# ggctb gamma-glutamylcyclotransferase, Danio rerio

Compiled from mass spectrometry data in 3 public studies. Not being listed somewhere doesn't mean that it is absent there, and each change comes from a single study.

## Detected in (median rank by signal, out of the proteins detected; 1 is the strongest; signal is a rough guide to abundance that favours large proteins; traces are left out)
- medulla oblongata | #75 of 580 (1 study)
- telencephalon | #220 of 700 (1 study)
- tectum and habenula | #300 of 720 (1 study)
- eye | #1500 of 2700 (1 study)

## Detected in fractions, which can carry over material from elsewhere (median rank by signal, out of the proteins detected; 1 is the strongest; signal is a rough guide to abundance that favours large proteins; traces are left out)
- lens, nucleus | #170 of 1500 (1 study)
- lens, cortex | #180 of 1600 (1 study)